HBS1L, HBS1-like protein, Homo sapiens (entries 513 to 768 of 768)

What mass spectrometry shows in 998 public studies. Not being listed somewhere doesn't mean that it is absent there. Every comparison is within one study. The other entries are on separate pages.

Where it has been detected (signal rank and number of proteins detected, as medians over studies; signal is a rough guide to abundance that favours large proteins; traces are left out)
* leukemic stem/progenitor cells  no. 3300 of 7800 (1 study)
* NBL-S cells  no. 2300 of 3900 (1 study)
* MelJuSo cells  no. 3000 of 6700 (1 study)
* BeWo b30 cells  no. 2200 of 3400 (1 study)
* DKFZ-BT40 cells  no. 2800 of 5600 (1 study)
* brain  no. 2700 of 5100 (1 study)
* thyroid gland  no. 2400 of 4000 (1 study)
* aortic endothelial cells  no. 3000 of 6100 (2 studies, 2100 to 3800)
* liver  no. 2600 of 4900 (14 studies, middle half 2300 to 3000)
* acute myeloid leukemia cells  no. 2500 of 4300 (1 study)
* colon organoids  no. 2800 of 5400 (2 studies, 2000 to 3600)
* NIH:OVCAR-3 cells  no. 2700 of 4900 (1 study)
* VCaP cells  no. 3000 of 6300 (2 studies, 2500 to 3500)
* low-grade serous ovarian carcinoma cell lines  no. 2800 of 5500 (1 study)
* monocyte-derived macrophages  no. 3000 of 5900 (3 studies, 2800 to 4700)
* myocardium  no. 3000 of 6000 (1 study)
* brain organoids (Homo sapiens with Oropouche virus)  no. 2800 of 5200 (1 study)
* neutrophils  no. 2500 of 4100 (2 studies, 2200 to 2700)
* brain endothelial cells  no. 3600 of 8500 (1 study)
* DU145 cells  no. 3100 of 6200 (2 studies, 2900 to 3300)
* ACHN cells  no. 2300 of 3400 (1 study)
* A375R cells  no. 2900 of 5600 (1 study)
* H4 neuroglioma cells  no. 2300 of 3500 (1 study)
* temporal cortex  no. 2700 of 4800 (2 studies, 2600 to 2800)
* substantia nigra  no. 2800 of 5000 (2 studies, 2400 to 3200)
* JSQ-3 cells  no. 2200 of 3300 (1 study)
* HSMM-C3 cells  no. 2500 of 4100 (1 study)
* medulloblastoma  no. 3400 of 7700 (2 studies, 3000 to 3900)
* OE33 cells  no. 2700 of 4600 (2 studies, 2200 to 3100)
* jejunal enteroids  no. 3200 of 6700 (1 study)
* skin-derived mast cells  no. 2500 of 4100 (1 study)
* KM12C cells  no. 3300 of 6800 (1 study)
* colorectal cancer organoids  no. 3200 of 6300 (2 studies, 2100 to 4200)
* SK-MEL-2 cells  no. 3200 of 6600 (1 study)
* adrenal gland  no. 3300 of 6900 (2 studies, 3000 to 3600)
* IGROV1 cells  no. 2900 of 5200 (1 study)
* MEL202 R625G-DEG cells  no. 3600 of 7900 (1 study)
* breast  no. 3300 of 6600 (2 studies, 2200 to 4400)
* hepatocytes  no. 2500 of 3800 (6 studies, 1800 to 3100)
* craniopharyngioma  no. 2400 of 3600 (1 study)
* peripheral blood leukemia cells  no. 3100 of 5600 (3 studies, 3000 to 3700)
* skull  no. 2900 of 5100 (1 study)
* blastocyst  no. 3100 of 5800 (1 study)
* iPSC-derived cardiomyocyte differentiation culture  no. 2700 of 4400 (1 study)
* ovarian carcinoma  no. 2700 of 4400 (1 study)
* hippocampal graft (Homo sapiens with Mus musculus)  no. 3600 of 7600 (1 study)
* myotubes  no. 2900 of 4800 (1 study)
* iPSC-derived midbrain dopaminergic neurons  no. 3400 of 6800 (2 studies, 3300 to 3500)
* induced hepatocytes  no. 3200 of 5900 (1 study)
* cardiac fibroblasts  no. 2600 of 3900 (1 study)
* anterior lens capsule  no. 3100 of 5500 (1 study)
* cardiac endothelial cells  no. 3800 of 8400 (1 study)
* colon  no. 3200 of 5800 (2 studies, 2600 to 3800)
* OVSAHO cells  no. 3000 of 5000 (1 study)
* pancreatic islets  no. 2900 of 4700 (3 studies, 1700 to 3600)
* EGI-1 cells  no. 3200 of 5800 (1 study)
* kidney endothelial cells  no. 3900 of 8500 (1 study)
* lung endothelial cells  no. 4000 of 8500 (1 study)
* iPSC-derived cardiomyocytes  no. 3400 of 6200 (5 studies, 1600 to 3800)
* liver endothelial cells  no. 4000 of 8400 (1 study)
* medulloblastoma tumor  no. 4000 of 8300 (1 study)
* RH36 cells  no. 2800 of 4300 (1 study)
* Burkitt lymphoma tumor  no. 3000 of 4900 (1 study)
* high-grade glioma  no. 3000 of 4600 (1 study)
* lung adenocarcinoma cells  no. 3700 of 7100 (2 studies, 3000 to 4400)
* aortic smooth muscle cells  no. 3200 of 5300 (1 study)
* skin  no. 3200 of 5200 (3 studies, 2000 to 3300)
* CaOV3 cells  no. 3100 of 5000 (1 study)
* kidney  no. 3500 of 6400 (1 study)
* blood outgrowth endothelial cells  no. 4100 of 8300 (1 study)
* dentate gyrus  no. 3100 of 4900 (1 study)
* interventricular septum  no. 3300 of 5400 (1 study)
* stem cell-derived islets  no. 3100 of 4700 (1 study)
* intestinal organoid monolayers (Homo sapiens with microbial community)  no. 3600 of 6300 (1 study)
* endothelial colony forming cells  no. 4100 of 8300 (1 study)
* colorectal tumor  no. 4100 of 8000 (2 studies, 4000 to 4100)
* astrocytes  no. 3400 of 5600 (1 study)
* microglia  no. 3900 of 7200 (1 study)
* A549 cells (Homo sapiens with Human adenovirus C serotype 5)  no. 3400 of 5600 (1 study)
* primary hepatocytes  no. 3400 of 5400 (2 studies)
* astrocytes (Homo sapiens with Severe acute respiratory syndrome coronavirus 2)  no. 3400 of 5600 (1 study)
* differentiated neural progenitor cells  no. 3600 of 5900 (1 study)
* iPSC-derived endothelial cells  no. 3900 of 6700 (1 study)
* peripheral blood AML blasts  no. 3600 of 5500 (1 study)
* skin tumor  no. 3900 of 6500 (1 study)
* colon mucosa  no. 3400 of 4900 (1 study)
* CD4+CCR6+ T cells  no. 3400 of 5000 (1 study)
* astrocytes (Homo sapiens with Human immunodeficiency virus 1 with Severe acute respiratory syndrome coronavirus 2)  no. 3600 of 5600 (1 study)
* head and neck squamous cell carcinoma tumor  no. 4700 of 9200 (1 study)
* N/TERT-1 keratinocytes  no. 4100 of 6900 (1 study)
* OV231 cells  no. 4300 of 7200 (1 study)
* PEO1 cells  no. 4000 of 6300 (1 study)
* AML blasts  no. 3900 of 5800 (2 studies, 3300 to 4400)
* jejunal mucosa  no. 4300 of 6400 (1 study)
* transplanted colon organoids  no. 4400 of 6700 (1 study)
* EBC-1 cells  no. 4800 of 7100 (1 study)
* thoracic aorta  no. 4700 of 6800 (1 study)

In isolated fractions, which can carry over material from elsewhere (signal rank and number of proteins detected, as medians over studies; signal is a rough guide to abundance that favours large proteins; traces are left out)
* hippocampus, RIPA buffer extract  no. 370 of 4200 (1 study)
* hippocampus, lysis buffer extract  no. 400 of 4300 (1 study)
* fibroblasts, cytosol  no. 490 of 6100 (1 study)
* K562 cells, NP-40-soluble fraction  no. 470 of 5400 (1 study)
* Huh7 cells, cytoplasm  no. 490 of 5700 (1 study)
* fibroblasts, cytosol (Homo sapiens with Murine respirovirus)  no. 530 of 5900 (1 study)
* angular gyrus, sarkosyl-insoluble fraction  no. 800 of 7500 (1 study)
* RT4 cells, amyloid fraction  no. 360 of 1300 (1 study)
* MOLM-13 cells, mitochondria  no. 490 of 2100 (1 study)
* H1299 cells, nuclear inclusions  no. 630 of 3300 (1 study)
* Huh7 cells, nucleus  no. 730 of 4200 (1 study)
* fibroblasts, organelles (Homo sapiens with Murine respirovirus)  no. 920 of 6700 (1 study)
* fibroblasts, organelles  no. 990 of 6700 (1 study)
* Jurkat cells, extracellular vesicles  no. 860 of 4600 (1 study)
* virions (Zaire ebolavirus with Homo sapiens)  no. 810 of 3300 (1 study)
* RPE1 cells, chromatin  no. 1000 of 4600 (1 study)
* BEAS-2B cells, nucleus  no. 890 of 3600 (1 study)
* HEK293T cells, microsomes  no. 1200 of 6400 (1 study)
* HEK293F cells, cytoplasm  no. 1200 of 5700 (1 study)
* BLaER1 cells, chromatin  no. 1200 of 4800 (1 study)
* metastatic melanoma tissue, extracellular vesicles  no. 1300 of 6000 (1 study)
* IMR-90 cells, insoluble fraction  no. 1700 of 7300 (1 study)
* engineered vascular tissue, ECM-enriched extract (guanidine)  no. 2000 of 7800 (1 study)
* fibroblasts, nucleus  no. 2000 of 6600 (1 study)

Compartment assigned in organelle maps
* nucleus (UniProt gives cytoplasm)  Flp-In 293 cells, U2OS cells, CFBE41o- cells
* cytosol  THP-1 cells, iPSC-CMs

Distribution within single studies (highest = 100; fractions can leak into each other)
* BT-549 cells 100, HCC1599 cells 78, MDA-MB-468 cells 72, HCC2157 cells 68, down to SUM185PE cells 44
* Caki-2 cells 100, Caki-1 cells 87, ECRF24 cells 87, A-498 cells 50, down to ACHN cells 38
* UT-7 cells 100, SET-2 cells 53, MM6 cells 43, Mono-Mac-6 cells 42, down to ME-1 cells 15
* G-361 cells 100, RPMI-7951 cells 88, SK-MEL-3 cells 76, A375 cells 69, down to SH-4 cells 42
* REH cells 100, COG-LL-355h cells 72, COG-LL-394h cells 68, PF-382 cells 67, down to BE-13 cells 38
* HEK293T cells 100, Jurkat cells 96, CAL-33 cells 56, SK-N-AS cells 33
* Huh7 cells 100, Hep3B cells 93, HLF cells 80, HuH-1 cells 79, down to HuH-6 cells 41
* K562 cells 100, Jurkat cells 91, NCI-H2030 cells 85, LPS141 cells 69, down to SK-MEL-147 cells 33
* Huh7 cells 100, Hep3B cells 93, HLF cells 80, HuH-1 cells 80, down to Huh-6 cells 41
* SK-OV-3 cells 100, KURAMOCHI cells 95, ES-2 cells 74, JHOC-5 cells 70, down to A2780 cells 37
* bone marrow reticulocytes 100, reticulocytes 30, red blood cells 7
* fractions of HEK293T cells: whole 100, microsomes 72, REEP5-positive ER membrane vesicles 35

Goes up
* primary B cells isolated from human peripheral blood and cultured | EBV infection (4 days) vs uninfected | 1.5-fold (n=3)
* primary B cells isolated from human peripheral blood and cultured | EBV infection (7 days) vs uninfected | 1.6-fold (n=3)
* primary B cells isolated from human peripheral blood and cultured | EBV infection (14 days) vs uninfected | 1.8-fold (n=3)
* primary B cells isolated from human peripheral blood and cultured | EBV infection (28 days) vs uninfected | 1.9-fold (n=3)
* human bone marrow reticulocytes vs human circulating reticulocytes isolated from peripheral blood | bone marrow (immature) reticulocytes vs circulating reticulocytes | 3.2-fold (n=4)
* human BT-549 breast cancer cells vs human MCF-10A breast epithelial cells | BT-549 triple-negative breast cancer cells vs non-tumorigenic MCF-10A cells | 1.8-fold (n=9)
* human Calu-3 cells | SARS-CoV-2 infection (24 h) vs mock | 1.5-fold (n=3)
* engineered cardiac microtissues from human embryonic stem cell-derived cardiomyocytes and fibroblasts | hESC-macrophage engraftment vs no macrophages, day 3 | 1.5-fold (n=7)
* primary chronic lymphocytic leukemia B cells from peripheral blood of patients, cultured ex vivo | 96 h after BCR stimulation vs before stimulation | 1.6-fold (n=6)
* extracellular vesicles isolated from the interstitium of human colon tissue | colon tumour vs non-tumour mucosa | 2.2-fold (n=10)
* CD34-positive hematopoietic stem cells from mobilized peripheral blood of healthy donors, expanded in vitro | 14 days on 2D polystyrene vs day 0 | 1.5-fold (n=4)
* CD34-positive hematopoietic stem cells from mobilized peripheral blood of healthy donors, expanded in vitro | 14 days on 3D PDMS scaffolds vs day 0 | 1.6-fold (n=4)
* human MO3.13 oligodendroglial cell line | PMA vs untreated | 1.5-fold (n=3)
* full-thickness skin biopsies from leg wounds of healthy older adults | 2 days after wounding vs 1 day after wounding | 1.9-fold (n=14)
* full-thickness skin biopsies from leg wounds of healthy older adults | 7 days after wounding vs 1 day after wounding | 1.5-fold (n=14)
* uterine fibroid tissue from women undergoing surgery vs uterine myometrium tissue from women undergoing surgery for uterine fibroids | fibroid vs myometrium | 1.3-fold (n=39)

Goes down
* colorectal cancer patient-derived organoid cells expanded in culture | interferon gamma (600 ng/ml, 48 h) vs DMSO vehicle control | 1.4-fold (n=3)
* human neocortex-derived neuroepithelial stem cell cultures | 120 days of differentiation vs undifferentiated stem cells | 1.6-fold (n=2)
* esophageal biopsies from humans | Barrett's esophagus vs normal esophagus | 1.7-fold (n=5)
* microdissected parenchymal regions of pancreas from pancreatic ductal adenocarcinoma patients | neoplastic parenchyma vs histologically healthy acinar parenchyma | 2.3-fold (n=9)
* human HCT116 colorectal cancer cells | CSC-enriched spheroids in serum-free 3D culture vs adherent parental cells in serum-containing medium | 1.7-fold (n=3)
* human HEK293 cells | CC-885 (1 µM, 24 h) vs DMSO | 1.6-fold (n=3)
* human HEK293T cells | MG132 vs DMSO in cysteine-free medium | 1.6-fold (n=4)
* human imBMEP-A immortalized bone marrow erythroid progenitor cells | day 7 vs day 0 of differentiation | 5.3-fold (n=8)
* human IMR-32 neuroblastoma cells stably transduced with shRNA lentivirus | PHLDA1 silencing vs control shRNA | 2.1-fold (n=5)
* human induced pluripotent stem cells differentiated into keratinocytes in culture | day 17 of differentiation vs day 0 | 1.6-fold (n=5)
* human Ff-I01 iPSCs differentiated into hepatocyte-like cells in 2D culture | day 7 of differentiation vs day 0 iPSCs | 2.2-fold (n=3)
* human Ff-I01 iPSCs differentiated into hepatocyte-like cells in 2D culture | day 9 of differentiation vs day 0 iPSCs | 2.1-fold (n=3)
* human Ff-I01 iPSCs differentiated into hepatocyte-like cells in 2D culture | day 11 of differentiation vs day 0 iPSCs | 2.1-fold (n=3)
* human Ff-I01 iPSCs differentiated into hepatocyte-like cells in 2D culture | day 13 of differentiation vs day 0 iPSCs | 2.6-fold (n=3); this study has 2 more such comparisons
* human jejunal enteroids derived from adult stem cells | apical-out suspension culture vs Matrigel culture, both in differentiation medium for 6 days | 2.1-fold (n=4)
* human K029A melanoma cells | chronic BRAF-inhibitor resistant vs parental, both DMSO-treated | 1.4-fold (n=3)
* human K562 cells with SNORD127 gene inactivated | PMA vs untreated, in SNORD127-inactivated cells | 1.6-fold (n=3)
* human MDA-MB-231 breast cancer cells vs human MCF-10A breast epithelial cells | MDA-MB-231 triple-negative breast cancer cells vs non-tumorigenic MCF-10A cells | 1.9-fold (n=9)
* extracellular vesicles secreted by human MOLM-14 acute myeloid leukemia cells | 100 nM crenolanib vs DMSO control | 1.3-fold (n=3)
* extracellular vesicles secreted by human MOLM-14 acute myeloid leukemia cells | 10 nM crenolanib plus 50 nM HPI-1 vs DMSO control | 1.3-fold (n=3)
* formalin-fixed paraffin-embedded pancreas tissue from people | acinar cell carcinoma vs normal | 1.7-fold (n=9)
* formalin-fixed paraffin-embedded pancreas tissue from people | pancreatoblastoma vs normal | 1.7-fold (n=9)
* human PaTu-8902 pancreatic cancer cells | 5 uM brequinar (24 h) vs DMSO | 1.3-fold (n=3)
* human PaTu-8902 pancreatic cancer cells | 500 nM brequinar (7 days) vs DMSO | 2.1-fold (n=3)
* human PaTu-8902 pancreatic cancer cells | 5 uM brequinar (7 days) vs DMSO | 2.4-fold (n=3)
* human erythrocytes isolated from peripheral blood vs human circulating reticulocytes isolated from peripheral blood | erythrocytes vs circulating reticulocytes | 3.6-fold (n=4)
* patient-derived SU-DIPGXIII diffuse midline glioma cells | FB23-2 (8 µM, 24 h) vs DMSO | 2-fold (n=3)
* human WaGa Merkel cell carcinoma cells | TA shRNA knockdown vs wild type (10 days) | 1.5-fold (n=3)

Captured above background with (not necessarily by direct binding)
* streptavidin pull-downs of biotinylated proteins from human Flp-In T-REx 293 cells expressing FLAG-TurboID constructs | FLAG-TurboID-UPF1 vs FLAG-TurboID alone, in SMG7 knockout cells with SMG5 knockdown | quantified only in UPF1 KO+SMG5 KD (n=3)
* BioID proximity-labeling pull-downs from human Flp-In T-REx 293 cells | BirA-ADAR1 p150 vs BirA-GFP, untreated | quantified only in p150 untreated (n=3)
* BioID proximity-labeling pull-downs from human Flp-In T-REx 293 cells | BirA-ADAR1 p150 vs BirA-GFP, both interferon alpha 2a treated | quantified only in p150 IFN (n=3)
* BioID proximity-labeling pull-downs from human Flp-In T-REx 293 cells | BirA-ADAR1 p150 EAA mutant vs BirA-GFP, both interferon alpha 2a treated | quantified only in p150 EAA IFN (n=3)
* lncRNA RAP-MS pull-downs from human foreskin fibroblasts lytically infected with HCMV Toledo | RNA1.2 sense probe vs antisense probe | quantified only in RNA1.2 sense (n=2)
* lncRNA RAP-MS pull-downs from human foreskin fibroblasts lytically infected with HCMV Toledo | RNA4.9 sense probe vs antisense probe | quantified only in RNA4.9 sense (n=2)
* proximity-labelled proteins in human Flp-In T-REx 293 UPF3B knockout cells | TurboID-UPF3B wild type vs TurboID control | quantified only in UPF3B wild type (n=3)
* streptavidin pull-downs of biotinylated proteins from human HEK293 Flp-In T-REx cells expressing FLAG-TurboID constructs | RNPS1 C-terminal deletion-TurboID vs NLS-TurboID control | quantified only in RNPS1 DelC (n=4)
* pull-downs with recombinant AMP-Rlig1 from lysates of human HEK293 Rlig1-knockout cells vs pull-downs with beads alone from lysates of human HEK293 Rlig1-knockout cells | AMP-Rlig1 pull-down vs bead control, unstressed cells | 7.7-fold (n=3)
* pull-downs with recombinant K57A-Rlig1 from lysates of human HEK293 Rlig1-knockout cells vs pull-downs with beads alone from lysates of human HEK293 Rlig1-knockout cells | K57A-Rlig1 pull-down vs bead control, unstressed cells | 5.1-fold (n=3)
* pull-downs with recombinant AMP-Rlig1 from lysates of human HEK293 Rlig1-knockout cells vs pull-downs with beads alone from lysates of human HEK293 Rlig1-knockout cells | AMP-Rlig1 pull-down vs bead control, menadione-treated cells | 9.6-fold (n=3)
* pull-downs with recombinant K57A-Rlig1 from lysates of human HEK293 Rlig1-knockout cells vs pull-downs with beads alone from lysates of human HEK293 Rlig1-knockout cells | K57A-Rlig1 pull-down vs bead control, menadione-treated cells | 4.6-fold (n=3)
* anti-Flag pull-downs from human HEK293 cells stably expressing Flag vector or Flag-GNL3 | Flag-GNL3 pull-down vs Flag vector control pull-down | quantified only in Flag-GNL3 (n=3)
* Strep pull-downs from human HEK Flp-In T-REx cells expressing MIA40-Strep vs Strep pull-downs from human HEK Flp-In T-REx cells expressing no bait (mock) | MIA40-Strep pull-down vs mock control pull-down | quantified only in MIA40-Strep (n=8)
* human 293T cells expressing APEX2 alone or APEX2-tagged ER exit site components | APEX2-SEC13 vs APEX2 alone, in parental cells | quantified only in PAR SEC13 (n=4)
* human 293T cells expressing APEX2 alone or APEX2-tagged ER exit site components | APEX2-SEC23B vs APEX2 alone, in parental cells | quantified only in PAR SEC23B (n=4)
* BioID2 streptavidin pull-downs from human HEK293T cells | BioID2-LRRK2 pull-down vs BioID2 tag alone | 6.9-fold (n=9)
* streptavidin pull-downs from paraformaldehyde-fixed human HEK293T cells expressing lamin A, labelled in trans with scFv-APEX2 | SunTag-lamin A vs untagged lamin A | 2-fold (n=3)
* streptavidin pull-downs of biotinylated proteins from human Jurkat T cells | Kv1.3-TurboID fusion pull-down vs non-TurboID control pull-down | quantified only in Kv1.3-TurboID (n=3)
* streptavidin pull-downs of biotinylated proteins from human MRC-5/hTERT lung fibroblasts expressing TurboID fusions | IFNAR2-TurboID vs Lyn11-GFP-TurboID, both with IFN-α2 for 60 min | 66-fold (n=3)
* streptavidin pull-downs from human SH-SY5Y cells stably expressing myc-APEX2-CCNF | APEX2-CCNF biotinylation with biotin-phenol vs without biotin-phenol | quantified only in with biotin-phenol (n=3)
* streptavidin-enriched proteins from human SJSA-1 cells photo-crosslinked with clickable probes | probe 1 vs Navtemadlin alone without probe | quantified only in Probe 1 (n=4)
* biotin-azide Neutravidin pull-downs of photo-crosslinked probe-labelled proteins from human SJSA-1 cells | OB-b3 probe (1 µM) vs null probe (20 µM) | quantified only in OB-b3 probe (n=4)
* biotin-azide Neutravidin pull-downs of photo-crosslinked probe-labelled proteins from human SJSA-1 cells | OP-1 probe (10 µM) vs null probe (20 µM) | quantified only in OP-1 probe (n=4)
* GFP-Trap pull-downs from human U2OS cells with doxycycline-inducible GFP-FAM111 constructs | GFP-FAM111A wild type with doxycycline vs no doxycycline | 2.9-fold (n=3)
* streptavidin pull-downs from human U87MG glioma cells | surface-biotinylated capture vs control capture, normoxia | 5.1-fold (n=3)
* streptavidin pull-downs from human U87MG glioma cells | endocytosed biotinylated capture vs control capture, normoxia | 3.7-fold (n=3)

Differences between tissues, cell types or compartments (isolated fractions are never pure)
* Homo sapiens CD4+ T cells | nucleus vs cytosol, resting cells | 2.5-fold lower (n=3)
* Homo sapiens CD4+ T cells | membrane/organelle fraction vs cytosol, resting cells | 1.9-fold lower (n=3)
* Homo sapiens HEK293F cells | nuclear fraction vs cytoplasmic fraction | 3.8-fold lower (n=4)
* human HEK293T cells expressing cleavable epitope-tagged REEP5 | microsomes vs cell lysate | 1.4-fold lower (n=3)
* Homo sapiens | KURAMOCHI vs OVSAHO cells | 1.9-fold higher (n=6)
* Homo sapiens | KURAMOCHI vs NIHOVCAR3 cells | 1.5-fold higher (n=6)
* Homo sapiens | KURAMOCHI vs CAOV3 cells | 1.9-fold higher (n=6)
* Homo sapiens | RKO cells vs iPSCs | 1.3-fold higher (n=3)

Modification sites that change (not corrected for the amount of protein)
* S117 phosphorylation (Q9Y450): human cardiac myocytes (HCM) in culture | 10% serum (10 min) vs untreated | 2.5-fold higher (n=4)
* S127 phosphorylation (Q9Y450): human A549 cells | HBSS starvation (1 h) vs fed DMEM | 8.7-fold lower (n=6)
* S127 phosphorylation (Q9Y450): human A549 cells | rapamycin (1 h) vs untreated in DMEM | 6.1-fold lower (n=6)
* S127 phosphorylation (Q9Y450): human BL-2 Burkitt lymphoma cells | rapamycin vs DMSO, both with anti-IgM | 2.1-fold lower (n=2)
* S127 phosphorylation (Q9Y450): human cardiac myocytes (HCM) in culture | 10% serum (10 min) vs untreated | 3.3-fold higher (n=4)
* S127 phosphorylation (Q9Y450): human DLD-1 cells | 10% serum (10 min) vs untreated | 2.4-fold higher (n=4)
* S127 phosphorylation (Q9Y450): human HaCaT cells | 10% serum (10 min) vs untreated | 110-fold higher (n=4)
* S127 phosphorylation (Q9Y450): human HCT116 cells | Salmonella infection (30 min) vs uninfected | 1.8-fold higher (n=3)
* S127 phosphorylation (Q9Y450): human HepG2 cells | 10% serum (10 min) vs untreated | 2.6-fold higher (n=4)
* S127 phosphorylation (Q9Y450): human MIA PaCa-2 cells | 10% serum (10 min) vs untreated | 4-fold higher (n=4)
* S127 phosphorylation (Q9Y450): human ML-1 cells | 10% serum (10 min) vs untreated | 2.2-fold higher (n=4)
* S127 phosphorylation (Q9Y450): human skin-derived mast cells cultured from skin | SCF (8 min) vs untreated | 11-fold higher (n=3)
* S137 phosphorylation (Q9Y450): human BL-2 Burkitt lymphoma cells | 30 min anti-IgM stimulation vs unstimulated, both with DMSO solvent | 1.9-fold lower (n=2)
* S137 phosphorylation (Q9Y450): human PANC-1 pancreatic carcinoma cells | vvDD-IL2 vaccinia virus infection vs mock | 1.3-fold higher (n=4)
* S168 phosphorylation (Q9Y450): human BL-2 Burkitt lymphoma cells | 30 min anti-IgM stimulation vs unstimulated, both with DMSO solvent | 3.2-fold higher (n=2)
* S25 phosphorylation (Q9Y450): differentiated human SGBS adipocytes at day 12 vs human SGBS preadipocytes | differentiated adipocytes (solvent) vs preadipocytes | quantified only in solvent (n=4)
* S33 phosphorylation (Q9Y450): differentiated human SGBS adipocytes at day 12 | 2 µM rosiglitazone vs solvent control | 4.6-fold higher (n=4)
* S33 phosphorylation (Q9Y450): differentiated human SGBS adipocytes at day 12 vs human SGBS preadipocytes | differentiated adipocytes (solvent) vs preadipocytes | quantified only in solvent (n=4)
* S49 phosphorylation (Q9Y450): human BL-2 Burkitt lymphoma cells | 30 min anti-IgM stimulation vs unstimulated, both with DMSO solvent | 2.7-fold higher (n=2)
* S49 phosphorylation (Q9Y450): human skin-derived mast cells cultured from skin | SCF (8 min) vs untreated | quantified only in SCF 8 min (n=3)
* S67 phosphorylation (Q9Y450): human 5637 bladder cancer cells | hypoxia and glucose deprivation vs normoxia and glucose-replete | 4-fold lower (n=3)
* S67 phosphorylation (Q9Y450): human A549 cells | HBSS starvation (1 h) vs fed DMEM | 6.1-fold lower (n=6)
* S67 phosphorylation (Q9Y450): human A549 cells | rapamycin (1 h) vs untreated in DMEM | 5.5-fold lower (n=6)
* S67 phosphorylation (Q9Y450): human BT-474 cells | 10% serum (10 min) vs untreated | 1.6-fold higher (n=4)
* S67 phosphorylation (Q9Y450): human cardiac myocytes (HCM) in culture | 10% serum (10 min) vs untreated | 2.6-fold higher (n=4)
* S67 phosphorylation (Q9Y450): human DLD-1 cells | 10% serum (10 min) vs untreated | 2.7-fold higher (n=4)
* S67 phosphorylation (Q9Y450): human NCI-H358 lung cancer cells | MRTX1257 (24 h) vs DMSO | 1.6-fold lower (n=4)
* S67 phosphorylation (Q9Y450): human HaCaT cells | 10% serum (10 min) vs untreated | 15-fold higher (n=4)
* S67 phosphorylation (Q9Y450): human HepG2 cells | 10% serum (10 min) vs untreated | 2.5-fold higher (n=4)
* S67 phosphorylation (Q9Y450): human foreskin fibroblast HFF-1 cells | monkeypox virus infection (12 h) vs mock | 2.3-fold higher (n=5)
* S67 phosphorylation (Q9Y450): human foreskin fibroblast HFF-1 cells | monkeypox virus infection (24 h) vs mock | 3.1-fold higher (n=5)
* S67 phosphorylation (Q9Y450): human MIA PaCa-2 cells | 10% serum (10 min) vs untreated | 2.1-fold higher (n=4)
* S67 phosphorylation (Q9Y450): human ML-1 cells | 10% serum (10 min) vs untreated | 3-fold higher (n=4)
* S67 phosphorylation (Q9Y450): human OE19 oesophageal adenocarcinoma cells | lapatinib (24 h) vs DMSO | 2.7-fold lower (n=3)
* S69 phosphorylation (Q9Y450): human SW837 colorectal cancer cells | MRTX1257 (72 h) vs DMSO | 1.4-fold higher (n=4)
* T231 phosphorylation (Q9Y450): human cardiac myocytes (HCM) in culture | 10% serum (10 min) vs untreated | 2.6-fold lower (n=4)
* T231 phosphorylation (Q9Y450): human DLD-1 cells | 10% serum (10 min) vs untreated | 1.7-fold lower (n=4)
* T231 phosphorylation (Q9Y450): human HaCaT cells | 10% serum (10 min) vs untreated | 1.9-fold lower (n=4)
* T231 phosphorylation (Q9Y450): differentiated human SGBS adipocytes at day 12 | 2 µM rosiglitazone vs solvent control | 5.2-fold lower (n=4)
* T231 phosphorylation (Q9Y450): differentiated human SGBS adipocytes at day 12 vs human SGBS preadipocytes | differentiated adipocytes (solvent) vs preadipocytes | 7.5-fold higher (n=4)
* Y56 phosphorylation (Q9Y450): human BL-2 Burkitt lymphoma cells | 30 min anti-IgM stimulation vs unstimulated, both with DMSO solvent | 2.8-fold higher (n=2)
* Y58 phosphorylation (Q9Y450): human BL-2 Burkitt lymphoma cells | 30 min anti-IgM stimulation vs unstimulated, both with DMSO solvent | 3.3-fold higher (n=2)